CELE_ZK1025.3, Methyltransferase FkbM domain-containing protein, Caenorhabditis elegans

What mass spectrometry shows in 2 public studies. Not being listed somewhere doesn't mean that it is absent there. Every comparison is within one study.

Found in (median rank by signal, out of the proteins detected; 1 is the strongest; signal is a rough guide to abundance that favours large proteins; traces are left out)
• larva | rank 710 of 3300 (1 study)

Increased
• L3 larvae (exiting dauer) vs dauer larvae, in whole daf-2(e1370) mutant Caenorhabditis elegans larvae: quantified only in L3 larva (n=3)

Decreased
• ufd-3 mutant vs wild type, in whole Caenorhabditis elegans worms: 3.2x (n=3)